Energy, glycolytic and TCA cycle metabolites in vehicle-treated human HepG2 cells

HepG2 human hepatoma cells received DMSO vehicle for 30 minutes in serum-free medium containing 25 mM glucose, as the control for a dose study of the mitochondrial uncoupler OPC-163493. Phosphorylated sugars, nucleotides, cofactors and organic acids were measured against standard curves by capillary electrophoresis triple-quadrupole mass spectrometry.

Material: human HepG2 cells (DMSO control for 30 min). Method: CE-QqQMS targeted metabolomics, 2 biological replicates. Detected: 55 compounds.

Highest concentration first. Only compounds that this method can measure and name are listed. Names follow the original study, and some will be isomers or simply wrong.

rank	metabolite
1	ATP
2	Lactic acid
3	Phosphocreatine
4	Glycerol 3-phosphate
5	NAD+
6	GTP
7	UDP-glucose
8	Malic acid
9	Citric acid
10	2-Oxoglutaric acid
11	ADP
12	Fructose 1-phosphate
13	Glucose 6-phosphate
14	Fructose 1,6-bisphosphate
15	NADP+
16	Dihydroxyacetone phosphate
17	Pyruvic acid
18	Fumaric acid
19	Succinic acid
20	cAMP
21	AMP
22	Fructose 6-phosphate
23	PRPP
24	NADH
25	Xylulose 5-phosphate
26	Coenzyme A
27	2-Hydroxyglutaric acid
28	6-Phosphogluconic acid
29	GDP
30	2-Ketoisovaleric acid
31	3-Phosphoglyceric acid
32	N-Acetylglutamic acid
33	Ribulose 5-phosphate
34	Ribose 1-phosphate
35	IMP
36	Sedoheptulose 7-phosphate
37	Ribose 5-phosphate
38	Phosphoenolpyruvic acid
39	GMP
40	NADPH
41	N-Carbamoylaspartic acid
42	Glucose 1-phosphate
43	Galactose 1-phosphate
44	2,3-Bisphosphoglyceric acid
45	2-Phosphoglyceric acid
46	Folic acid
47	HMG-CoA
48	XMP
49	ADP-ribose
50	cis-Aconitic acid
51	Adenylosuccinic acid
52	Mevalonic acid
53	Malonyl-CoA
54	Acetyl-CoA
55	cGMP

ATP and lactate dominate, with ATP well above ADP and AMP, as expected for energised glycolytic cells. NAD+ far exceeds NADH. Acyl-CoAs such as acetyl-CoA and malonyl-CoA sit near the bottom, and they are labile during extraction.